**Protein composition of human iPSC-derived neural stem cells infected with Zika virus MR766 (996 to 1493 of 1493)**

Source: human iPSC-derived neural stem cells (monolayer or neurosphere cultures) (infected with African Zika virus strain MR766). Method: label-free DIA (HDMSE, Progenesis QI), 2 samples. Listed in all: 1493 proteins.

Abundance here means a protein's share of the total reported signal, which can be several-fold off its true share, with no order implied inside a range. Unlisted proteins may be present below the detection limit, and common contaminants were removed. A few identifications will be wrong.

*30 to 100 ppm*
* AASDHPPT L-aminoadipate-semialdehyde dehydrogenase-phosphopantetheinyl transferase
* ABCE1 ATP-binding cassette sub-family E member 1
* ACOX3 Peroxisomal acyl-coenzyme A oxidase 3
* ACTL6A Actin-like protein 6A
* ACTL6B Actin-like protein 6B
* ACTN3 Alpha-actinin-3
* ACTR3B Actin-related protein 3B
* ADAP1 Arf-GAP with dual PH domain-containing protein 1
* ADD1 Alpha-adducin
* AGPAT1 1-acyl-sn-glycerol-3-phosphate acyltransferase alpha
* AK2 Adenylate kinase 2, mitochondrial
* AKAP12 A-kinase anchor protein 12
* ANKMY1 Ankyrin repeat and MYND domain-containing protein 1
* ANKRD12 Ankyrin repeat domain-containing protein 12
* ANXA1 Annexin A1
* AP2B1 AP-2 complex subunit beta
* AP5B1 AP-5 complex subunit beta-1
* APEH Acylamino-acid-releasing enzyme
* ARF4 ADP-ribosylation factor 4
* ARF5 ADP-ribosylation factor 5
* ARHGAP6 Rho GTPase-activating protein 6
* ARPC1A Actin-related protein 2/3 complex subunit 1A
* ASL Argininosuccinate lyase
* ATP13A4 Probable cation-transporting ATPase 13A4
* ATP2A3 Sarcoplasmic/endoplasmic reticulum calcium ATPase 3
* ATP5MG ATP synthase F(0) complex subunit g, mitochondrial
* ATP5PB ATP synthase peripheral stalk subunit b, mitochondrial
* ATP6V1A V-type proton ATPase catalytic subunit A
* ATP6V1B2/ATP6V1B1 V-type proton ATPase subunit B, brain isoform
* BARX1 Homeobox protein BarH-like 1
* BFSP2 Phakinin
* BICDL2 BICD family-like cargo adapter 2
* BTF3 Transcription factor BTF3
* CALCOCO2 Calcium-binding and coiled-coil domain-containing protein 2
* CALHM5 Calcium homeostasis modulator protein 5
* CAMK2D/CAMK2B Calcium/calmodulin-dependent protein kinase type II subunit delta
* CAPNS1 Calpain small subunit 1
* CAPRIN1 Caprin-1
* CCDC136 Coiled-coil domain-containing protein 136
* CCDC146 Coiled-coil domain-containing protein 146
* CDC5L Cell division cycle 5-like protein
* CDH2 Cadherin-2
* CDK14 Cyclin-dependent kinase 14
* CDK17 Cyclin-dependent kinase 17
* CDK6 Cyclin-dependent kinase 6
* CDS2 Phosphatidate cytidylyltransferase 2
* CEP170 Centrosomal protein of 170 kDa
* CNBP CCHC-type zinc finger nucleic acid binding protein
* CNN2 Calponin-2
* CNTNAP4 Contactin-associated protein-like 4
* COPE Coatomer subunit epsilon
* COPG1 Coatomer subunit gamma-1
* COPS3 COP9 signalosome complex subunit 3
* CORO1C Coronin-1C
* CORO7 Coronin-7
* COX4I1 Cytochrome c oxidase subunit 4 isoform 1, mitochondrial
* CPSF7 Cleavage and polyadenylation specificity factor subunit 7
* CRIP2 Cysteine-rich protein 2
* CRNN Cornulin
* CSDE1 Cold shock domain-containing protein E1
* CSNK2A1/CSNK2A3 Casein kinase II subunit alpha
* CTPS1 CTP synthase 1
* CYCS Cytochrome c
* DAG1 Dystroglycan 1
* DARS2 Aspartate--tRNA ligase, mitochondrial
* DCTN1 Dynactin subunit 1
* DDX50 ATP-dependent RNA helicase DDX50
* DES Desmin
* DHX8 ATP-dependent RNA helicase DHX8
* DNAJA1 DnaJ homolog subfamily A member 1
* DPYS Dihydropyrimidinase
* DRG1 Developmentally-regulated GTP-binding protein 1
* DYNC1LI1 Cytoplasmic dynein 1 light intermediate chain 1
* DYNC2H1 Cytoplasmic dynein 2 heavy chain 1
* ECH1 Delta(3,5)-Delta(2,4)-dienoyl-CoA isomerase, mitochondrial
* EDF1 Endothelial differentiation-related factor 1
* EIF2S1 Eukaryotic translation initiation factor 2 subunit 1
* EIF3E Eukaryotic translation initiation factor 3 subunit E
* EIF3F Eukaryotic translation initiation factor 3 subunit F
* EIF3M Eukaryotic translation initiation factor 3 subunit M
* EIF4G3 Eukaryotic translation initiation factor 4 gamma 3
* ELOC Elongin-C
* EPHB4 Ephrin type-B receptor 4
* ERLIN1 Erlin-1
* FBLL1/FBL RNA 2'-O-methyltransferase FBLL1
* FBXL19 F-box/LRR-repeat protein 19
* FGFR4/FGFR1 Fibroblast growth factor receptor 4
* FHL1 Four and a half LIM domains protein 1
* FIS1 Mitochondrial fission 1 protein
* FUBP3 Far upstream element-binding protein 3
* G3BP2 Ras GTPase-activating protein-binding protein 2
* GATD3 Glutamine amidotransferase-like class 1 domain-containing protein 3, mitochondrial
* GGCT Gamma-glutamylcyclotransferase
* GINS1 DNA replication complex GINS protein PSF1
* GINS3 DNA replication complex GINS protein PSF3
* GLG1 Golgi apparatus protein 1
* GLI1 Zinc finger protein GLI1
* GM2A Ganglioside GM2 activator
* GNA13 Guanine nucleotide-binding protein subunit alpha-13
* GNAI3/GNAI1 Guanine nucleotide-binding protein G(i) subunit alpha-3
* GNAT2 Guanine nucleotide-binding protein G(t) subunit alpha-2
* GNB1 Guanine nucleotide-binding protein G(I)/G(S)/G(T) subunit beta-1
* GNB2 Guanine nucleotide-binding protein G(I)/G(S)/G(T) subunit beta-2
* GNB3 Guanine nucleotide-binding protein G(I)/G(S)/G(T) subunit beta-3
* GPM6B Neuronal membrane glycoprotein M6-b
* GPSM2 G-protein-signaling modulator 2
* GRIA3 Glutamate receptor 3
* GRN Progranulin
* GRWD1 Glutamate-rich WD repeat-containing protein 1
* GSR Glutathione reductase, mitochondrial
* GSTM1 Glutathione S-transferase Mu 1
* HDGF Hepatoma-derived growth factor
* HDLBP Vigilin
* HMGB3 High mobility group protein B3
* HSD17B12 Very-long-chain 3-oxoacyl-CoA reductase
* HSP90AA4P Putative heat shock protein HSP 90-alpha A4
* HSP90AB3P Putative heat shock protein HSP 90-beta-3
* HSP90B2P Putative endoplasmin-like protein
* HSPA1L Heat shock 70 kDa protein 1-like
* ILVBL 2-hydroxyacyl-CoA lyase 2
* IMPDH1 Inosine-5'-monophosphate dehydrogenase 1
* ISOC2 Isochorismatase domain-containing protein 2
* ITGB1 Integrin beta-1
* KIF5A Kinesin heavy chain isoform 5A
* KIF5C Kinesin heavy chain isoform 5C
* KPNA3 Importin subunit alpha-4
* LASP1 LIM and SH3 domain protein 1
* LDHAL6B L-lactate dehydrogenase A-like 6B
* LMAN1 Protein ERGIC-53
* LPCAT1 Lysophosphatidylcholine acyltransferase 1
* LSM3 U6 snRNA-associated Sm-like protein LSm3
* LYN Tyrosine-protein kinase Lyn
* MAGOH/MAGOHB Protein mago nashi homolog
* MANF Mesencephalic astrocyte-derived neurotrophic factor
* MAP1A Microtubule-associated protein 1A
* MAP2K2 Dual specificity mitogen-activated protein kinase kinase 2
* MAPK3 Mitogen-activated protein kinase 3
* MARS1 Methionine--tRNA ligase, cytoplasmic
* ME2 NAD-dependent malic enzyme, mitochondrial
* MEOX2 Homeobox protein MOX-2
* MGST1 Microsomal glutathione S-transferase 1
* MRPL40 Large ribosomal subunit protein mL40
* MSI2 RNA-binding protein Musashi homolog 2
* MTBP Mdm2-binding protein
* MTCH2 Mitochondrial carrier homolog 2
* MX1 Interferon-induced GTP-binding protein Mx1
* MX2 Interferon-induced GTP-binding protein Mx2
* MYH14 Myosin-14
* MYL12B/MYL12A/MYL9 Myosin regulatory light chain 12B
* NAE1 NEDD8-activating enzyme E1 regulatory subunit
* NAGLU Alpha-N-acetylglucosaminidase
* NAPA/NAPB Alpha-soluble NSF attachment protein
* NBPF6/NBPF4 NBPF family member NBPF6
* NDRG3 Protein NDRG3
* NDUFA13 NADH dehydrogenase [ubiquinone] 1 alpha subcomplex subunit 13
* NDUFS3 NADH dehydrogenase [ubiquinone] iron-sulfur protein 3, mitochondrial
* NDUFV1 NADH dehydrogenase [ubiquinone] flavoprotein 1, mitochondrial
* NELFB Negative elongation factor B
* NMD3 60S ribosomal export protein NMD3
* NMT1 Glycylpeptide N-tetradecanoyltransferase 1
* NOVA2 RNA-binding protein Nova-2
* NSDHL Sterol-4-alpha-carboxylate 3-dehydrogenase, decarboxylating
* NSUN2 RNA cytosine C(5)-methyltransferase NSUN2
* NUBP2 Cytosolic Fe-S cluster assembly factor NUBP2
* NUCKS1 Nuclear ubiquitous casein and cyclin-dependent kinase substrate 1
* NUP50 Nuclear pore complex protein Nup50
* NUP93 Nuclear pore complex protein Nup93
* OGDH 2-oxoglutarate dehydrogenase complex component E1
* OXSR1 Serine/threonine-protein kinase OSR1
* PAPSS1 Bifunctional 3'-phosphoadenosine 5'-phosphosulfate synthase 1
* PFDN5 Prefoldin subunit 5
* PFKL ATP-dependent 6-phosphofructokinase, liver type
* PGAM4 Probable phosphoglycerate mutase 4
* PGK2 Phosphoglycerate kinase 2
* PIN1 Peptidyl-prolyl cis-trans isomerase NIMA-interacting 1
* PLIN3 Perilipin-3
* PNN Pinin
* POLR2G DNA-directed RNA polymerase II subunit RPB7
* PPARD Peroxisome proliferator-activated receptor delta
* PPIAL4E/PPIAL4D/PPIAL4F/… Peptidyl-prolyl cis-trans isomerase A-like 4E
* PPM1G Protein phosphatase 1G
* PPP1R7 Protein phosphatase 1 regulatory subunit 7
* PPT1 Palmitoyl-protein thioesterase 1
* PRCP Lysosomal Pro-X carboxypeptidase
* PRKRA Interferon-inducible double-stranded RNA-dependent protein kinase activator A
* PROX2 Prospero homeobox protein 2
* PRPSAP2 Phosphoribosyl pyrophosphate synthase-associated protein 2
* PSMB2 Proteasome subunit beta type-2
* PSMB7 Proteasome subunit beta type-7
* PSMD13 26S proteasome non-ATPase regulatory subunit 13
* PTTG1IP Pituitary tumor-transforming gene 1 protein-interacting protein
* PYGM Glycogen phosphorylase, muscle form
* RAB12 Ras-related protein Rab-12
* RAB15 Ras-related protein Rab-15
* RAB18 Ras-related protein Rab-18
* RAB2A Ras-related protein Rab-2A
* RAB39B Ras-related protein Rab-39B
* RAB3D/RAB3A Ras-related protein Rab-3D
* RAB4B Ras-related protein Rab-4B
* RALB Ras-related protein Ral-B
* RAP1GAP Rap1 GTPase-activating protein 1
* RBBP7 Histone-binding protein RBBP7
* RBM14 RNA-binding protein 14
* RBM4/RBM4B RNA-binding protein 4
* RBM8A RNA-binding protein 8A
* RBMXL1 RNA binding motif protein, X-linked-like-1
* RBMXL2 RNA-binding motif protein, X-linked-like-2
* RCN2 Reticulocalbin-2
* RFC2 Replication factor C subunit 2
* RHOC Rho-related GTP-binding protein RhoC
* RILP Rab-interacting lysosomal protein
* RNPS1 RNA-binding protein with serine-rich domain 1
* RPA2 Replication protein A 32 kDa subunit
* RPL21 Large ribosomal subunit protein eL21
* RPL37A/RPL37AP8 Large ribosomal subunit protein eL43
* RPRD1A Regulation of nuclear pre-mRNA domain-containing protein 1A
* RPS29 Small ribosomal subunit protein uS14
* RSF1 Remodeling and spacing factor 1
* RSU1 Ras suppressor protein 1
* RXRA Retinoic acid receptor RXR-alpha
* SAR1B Small COPII coat GTPase SAR1B
* SART3 Spliceosome associated factor 3, U4/U6 recycling protein
* SDHA Succinate dehydrogenase [ubiquinone] flavoprotein subunit, mitochondrial
* SEC23A Protein transport protein Sec23A
* SEPTIN4 Septin-4
* SF3B4 Splicing factor 3B subunit 4
* SF3B5 Splicing factor 3B subunit 5
* SF3B6 Splicing factor 3B subunit 6
* SLC25A13 Electrogenic aspartate/glutamate antiporter SLC25A13, mitochondrial
* SLC25A5 ADP/ATP translocase 2
* SMPD3 Sphingomyelin phosphodiesterase 3
* SNRNP40 U5 small nuclear ribonucleoprotein 40 kDa protein
* SNRPA1 U2 small nuclear ribonucleoprotein A'
* SNRPB2 U2 small nuclear ribonucleoprotein B''
* SNRPF Small nuclear ribonucleoprotein F
* SNX32 Sorting nexin-32
* SPOCK1 Testican-1
* SRPRB Signal recognition particle receptor subunit beta
* SRSF2 Serine/arginine-rich splicing factor 2
* SRSF5 Serine/arginine-rich splicing factor 5
* ST13P4 Putative protein FAM10A4
* STK25 Serine/threonine-protein kinase 25
* STXBP2 Syntaxin-binding protein 2
* SUGP2 SURP and G-patch domain-containing protein 2
* SUMO1/SUMO1P1 Small ubiquitin-related modifier 1
* SURF4 Surfeit locus protein 4
* SYCP2L Synaptonemal complex protein 2-like
* TAF15 TATA-binding protein-associated factor 2N
* TAGLN2 Transgelin-2
* TARS1 Threonine--tRNA ligase 1, cytoplasmic
* TCEA1 Transcription elongation factor A protein 1
* TEX15 Testis-expressed protein 15
* TFG Protein TFG
* THRAP3 Thyroid hormone receptor-associated protein 3
* TIMM44 Mitochondrial import inner membrane translocase subunit TIM44
* TIPRL TIP41-like protein
* TNPO3 Transportin-3
* TPBGL Trophoblast glycoprotein-like
* TRA2A Transformer-2 protein homolog alpha
* TRPV5 Transient receptor potential cation channel subfamily V member 5
* TSN Translin
* TTLL12 Tubulin--tyrosine ligase-like protein 12
* TUBA4B Tubulin-like protein alpha-4B
* TXNDC12 Thioredoxin domain-containing protein 12
* TXNDC17 Thioredoxin domain-containing protein 17
* TXNRD1 Thioredoxin reductase 1, cytoplasmic
* TYMS Thymidylate synthase
* U2AF1 Splicing factor U2AF 35 kDa subunit
* UBE2I SUMO-conjugating enzyme UBC9
* UBE2V2 Ubiquitin-conjugating enzyme E2 variant 2
* UBTF Nucleolar transcription factor 1
* UGP2 UTP--glucose-1-phosphate uridylyltransferase
* UPF1 Regulator of nonsense transcripts 1
* UQCRB Cytochrome b-c1 complex subunit 7
* UQCRH Cytochrome b-c1 complex subunit 6, mitochondrial
* USP10 Ubiquitin carboxyl-terminal hydrolase 10
* USP39 Ubiquitin carboxyl-terminal hydrolase 39
* VAPA Vesicle-associated membrane protein-associated protein A
* VBP1 Prefoldin subunit 3
* WDR82 WD repeat-containing protein 82
* WWC1 Protein KIBRA
* XIRP2 Xin actin-binding repeat-containing protein 2
* XPNPEP3 Xaa-Pro aminopeptidase 3
* YARS1 Tyrosine--tRNA ligase, cytoplasmic
* ZNF844 Zinc finger protein 844

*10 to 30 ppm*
* ABAT 4-aminobutyrate aminotransferase, mitochondrial
* ACADM Medium-chain specific acyl-CoA dehydrogenase, mitochondrial
* ADRM1 Proteasomal ubiquitin receptor ADRM1
* ALDH1B1 Aldehyde dehydrogenase X, mitochondrial
* ALYREF THO complex subunit 4
* ANP32E Acidic leucine-rich nuclear phosphoprotein 32 family member E
* AP2A1 AP-2 complex subunit alpha-1
* ARL8B ADP-ribosylation factor-like protein 8B
* BTAF1 TATA-binding protein-associated factor 172
* CCDC57 Coiled-coil domain-containing protein 57
* CCDC88A Girdin
* CDC42BPB/METTL15 Serine/threonine-protein kinase MRCK beta
* CDC73 Parafibromin
* CDK2 Cyclin-dependent kinase 2
* CFL2 Cofilin-2
* CHD4 Chromodomain-helicase-DNA-binding protein 4
* CIRBP Cold-inducible RNA-binding protein
* CNGA3 Cyclic nucleotide-gated channel alpha-3
* CNTN4 Contactin-4
* COPS2 COP9 signalosome complex subunit 2
* CYC1 Cytochrome c1, heme protein, mitochondrial
* DAPK3 Death-associated protein kinase 3
* DBNL Drebrin-like protein
* DCAF7 DDB1- and CUL4-associated factor 7
* DCLK1 Serine/threonine-protein kinase DCLK1
* DCX Neuronal migration protein doublecortin
* DDT/DDTL D-dopachrome decarboxylase
* DEUP1 Deuterosome assembly protein 1
* DLAT Dihydrolipoyllysine-residue acetyltransferase component of pyruvate dehydrogenase complex, mitochondrial
* DNAH17 Dynein axonemal heavy chain 17
* DPY30 Protein dpy-30 homolog
* EIF1AX/EIF1AY Eukaryotic translation initiation factor 1A, X-chromosomal
* EIF2A Eukaryotic translation initiation factor 2A
* EIF3D Eukaryotic translation initiation factor 3 subunit D
* EIF3L Eukaryotic translation initiation factor 3 subunit L
* ENAH Protein enabled homolog
* ERMN Ermin
* FAM209B Protein FAM209B
* FGFBP3 Fibroblast growth factor-binding protein 3
* FGFR2 Fibroblast growth factor receptor 2
* FYCO1 FYVE and coiled-coil domain-containing protein 1
* GLUD2 Glutamate dehydrogenase 2, mitochondrial
* GNB4 Guanine nucleotide-binding protein subunit beta-4
* GORASP2 Golgi reassembly-stacking protein 2
* GPS1 COP9 signalosome complex subunit 1
* GSTM2 Glutathione S-transferase Mu 2
* H1-4 Histone H1.4
* HAT1 Histone acetyltransferase type B catalytic subunit
* HDHD3 Haloacid dehalogenase-like hydrolase domain-containing protein 3
* HMGB1P1 High mobility group protein B1-like 1
* HPCAL1/NCALD Hippocalcin-like protein 1
* HSPA2 Heat shock-related 70 kDa protein 2
* KLB Beta-klotho
* KPNA1 Importin subunit alpha-5
* KRT7 Keratin, type II cytoskeletal 7
* LARP7 La-related protein 7
* LDHA L-lactate dehydrogenase A chain
* LGALS4 Galectin-4
* LPO Lactoperoxidase
* LRRC40 Leucine-rich repeat-containing protein 40
* LRRN1 Leucine-rich repeat neuronal protein 1
* LSM7 U6 snRNA-associated Sm-like protein LSm7
* LUC7L2 Putative RNA-binding protein Luc7-like 2
* MAP2K1 Dual specificity mitogen-activated protein kinase kinase 1
* MAP2K4 Dual specificity mitogen-activated protein kinase kinase 4
* MAP3K10 Mitogen-activated protein kinase kinase kinase 10
* MAPK1 Mitogen-activated protein kinase 1
* MICB MHC class I polypeptide-related sequence B
* MOGS Mannosyl-oligosaccharide glucosidase
* NBEA Neurobeachin
* NHERF4 Na(+)/H(+) exchange regulatory cofactor NHE-RF4
* NLRP7 NACHT, LRR and PYD domains-containing protein 7
* NLRP8 NACHT, LRR and PYD domains-containing protein 8
* NOSTRIN Nostrin
* NSFL1C NSFL1 cofactor p47
* PANK2 Pantothenate kinase 2, mitochondrial
* PDHA1 Pyruvate dehydrogenase E1 component subunit alpha, somatic form, mitochondrial
* PGRMC2 Membrane-associated progesterone receptor component 2
* PHF5A PHD finger-like domain-containing protein 5A
* PLD3 5'-3' exonuclease PLD3
* PPIL1 Peptidyl-prolyl cis-trans isomerase-like 1
* PPP1R3B Protein phosphatase 1 regulatory subunit 3B
* PPP2R2B Serine/threonine-protein phosphatase 2A 55 kDa regulatory subunit B beta isoform
* PPP2R2D Serine/threonine-protein phosphatase 2A 55 kDa regulatory subunit B delta isoform
* PPP2R5E Serine/threonine-protein phosphatase 2A 56 kDa regulatory subunit epsilon isoform
* PRAF2 PRA1 family protein 2
* PREX2 Phosphatidylinositol 3,4,5-trisphosphate-dependent Rac exchanger 2 protein
* PSMA3 Proteasome subunit alpha type-3
* PXDC1 PX domain-containing protein 1
* RAB11A/RAB11B Ras-related protein Rab-11A
* RAB13 Ras-related protein Rab-13
* RAD51B DNA repair protein RAD51 homolog 2
* RBMXL3 RNA-binding motif protein, X-linked-like-3
* RIC8A Chaperone Ric-8A
* ROBO1 Roundabout homolog 1
* RPL34 Large ribosomal subunit protein eL34
* RPS4Y2 Small ribosomal subunit protein eS4, Y isoform 2
* RSAD2 S-adenosylmethionine-dependent nucleotide dehydratase RSAD2
* SCFD2 Sec1 family domain-containing protein 2
* SEC11A Signal peptidase complex catalytic subunit SEC11A
* SF3A2 Splicing factor 3A subunit 2
* SH3KBP1 SH3 domain-containing kinase-binding protein 1
* SKP1 S-phase kinase-associated protein 1
* SLC25A24 Mitochondrial adenyl nucleotide antiporter SLC25A24
* SLIRP SRA stem-loop-interacting RNA-binding protein, mitochondrial
* SNRPG/SNRPGP15 Small nuclear ribonucleoprotein G
* SPAG1/STUB1 Sperm-associated antigen 1
* SRP19 Signal recognition particle 19 kDa protein
* SRSF11 Serine/arginine-rich splicing factor 11
* SSR4 Translocon-associated protein subunit delta
* STK38L Serine/threonine-protein kinase 38-like
* TASOR2 Protein TASOR 2
* TIA1 Cytotoxic granule associated RNA binding protein TIA1
* TIMM8B Mitochondrial import inner membrane translocase subunit Tim8 B
* TMSB15A/TMSB15B Thymosin beta-15A
* TOP1 DNA topoisomerase 1
* TPM2 Tropomyosin beta chain
* TPT1 Translationally-controlled tumor protein
* TRAF5 TNF receptor-associated factor 5
* TRPM4 Transient receptor potential cation channel subfamily M member 4
* TUBAL3 Tubulin alpha chain-like 3
* UBQLN1 Ubiquilin-1
* USP14 Ubiquitin carboxyl-terminal hydrolase 14
* USP34 Ubiquitin carboxyl-terminal hydrolase 34
* VAMP3/VAMP2 Vesicle-associated membrane protein 3
* VPS26A Vacuolar protein sorting-associated protein 26A
* ZNF878 Zinc finger protein 878

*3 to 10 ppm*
* ABCB6 ATP-binding cassette sub-family B member 6
* ACO1 Cytoplasmic aconitate hydratase
* ACTA2/ACTG2 Actin, aortic smooth muscle
* AP3B2 AP-3 complex subunit beta-2
* APOL4 Apolipoprotein L4
* ASAP2 Arf-GAP with SH3 domain, ANK repeat and PH domain-containing protein 2
* C12orf57 Protein C10
* CASP8AP2 CASP8-associated protein 2
* CEP170P1 Cep170-like protein
* DDX3Y ATP-dependent RNA helicase DDX3Y
* DEPDC1B DEP domain-containing protein 1B
* DNAJC7 DnaJ homolog subfamily C member 7
* ERVK-10 Endogenous retrovirus group K member 10 Pol protein
* FAM90A1 Protein FAM90A1
* FARP2 FERM, ARHGEF and pleckstrin domain-containing protein 2
* FKBP3 Peptidyl-prolyl cis-trans isomerase FKBP3
* GLB1L3 Beta-galactosidase-1-like protein 3
* GLCE D-glucuronyl C5-epimerase
* GRHPR Glyoxylate reductase/hydroxypyruvate reductase
* GRK3 G protein-coupled receptor kinase 3
* GSDMC Gasdermin-C
* H1-0 Histone H1.0
* H2BC20P/H2BC19P Putative histone H2B type 2-C
* HGH1 Protein HGH1 homolog
* HNRNPLL Heterogeneous nuclear ribonucleoprotein L-like
* HS6ST1 Heparan-sulfate 6-O-sulfotransferase 1
* HSP90AB4P Putative heat shock protein HSP 90-beta 4
* IL1RL1 Interleukin-1 receptor-like 1
* KCNIP2 A-type potassium channel modulatory protein KCNIP2
* KPNA4 Importin subunit alpha-3
* LHX2 LIM/homeobox protein Lhx2
* LLGL1 Lethal(2) giant larvae protein homolog 1
* LRRC23 Leucine-rich repeat-containing protein 23
* MTAP S-methyl-5'-thioadenosine phosphorylase
* NCSTN Nicastrin
* NPEPPSL1 Puromycin-sensitive aminopeptidase-like protein
* PCBP4 Poly(rC)-binding protein 4
* PCK2 Phosphoenolpyruvate carboxykinase [GTP], mitochondrial
* PDAP1 28 kDa heat- and acid-stable phosphoprotein
* PDGFRA Platelet-derived growth factor receptor alpha
* PDGFRB Platelet-derived growth factor receptor beta
* POLR2C DNA-directed RNA polymerase II subunit RPB3
* POTEE/POTEF POTE ankyrin domain family member E
* PPP4R2 Serine/threonine-protein phosphatase 4 regulatory subunit 2
* PROB1 Proline-rich basic protein 1
* RAB4A Ras-related protein Rab-4A
* RNF2 E3 ubiquitin-protein ligase RING2
* RPS27A Ubiquitin-ribosomal protein eS31 fusion protein
* RPS4Y1 Small ribosomal subunit protein eS4, Y isoform 1
* RRM2 Ribonucleoside-diphosphate reductase subunit M2
* SEPTIN11 Septin-11
* SPEN Msx2-interacting protein
* TIMM13 Mitochondrial import inner membrane translocase subunit Tim13
* TMED9/TMED4 Transmembrane emp24 domain-containing protein 9
* TMOD3 Tropomodulin-3
* UBQLN2 Ubiquilin-2
* WDR87 WD repeat-containing protein 87
* XPO5 Exportin-5
* ZNF428 Zinc finger protein 428

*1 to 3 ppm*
* AKR7A2/AKR7L Aflatoxin B1 aldehyde reductase member 2
* CCDC92 Coiled-coil domain-containing protein 92
* EML2 Echinoderm microtubule-associated protein-like 2
* FARSB Phenylalanine--tRNA ligase beta subunit
* FLNC Filamin-C
* KLC1 Kinesin light chain 1
* NEFL Neurofilament light polypeptide
* PPP5C Serine/threonine-protein phosphatase 5
* PYGL Glycogen phosphorylase, liver form
* RAB19 Ras-related protein Rab-19
* RAB3C Ras-related protein Rab-3C
* RANBP3 Ran-binding protein 3
* RPL35A Large ribosomal subunit protein eL33
* RPS6KA5 Ribosomal protein S6 kinase alpha-5
* SRSF6 Serine/arginine-rich splicing factor 6
* TBC1D25 TBC1 domain family member 25
* TRMT1L tRNA (guanine(27)-N(2))-dimethyltransferase
* VWA3B von Willebrand factor A domain-containing protein 3B
* ZC3H11B Zinc finger CCCH domain-containing protein 11B

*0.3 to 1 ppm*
* KIF2A Kinesin-like protein KIF2A
* MAT1A S-adenosylmethionine synthase isoform type-1
* POLR2E DNA-directed RNA polymerases I, II, and III subunit RPABC1
* RAB37 Ras-related protein Rab-37
* RALA Ras-related protein Ral-A
* TDRD6 Tudor domain-containing protein 6

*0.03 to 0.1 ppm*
* CRLF3 Cytokine receptor-like factor 3
* NHERF1 Na(+)/H(+) exchange regulatory cofactor NHE-RF1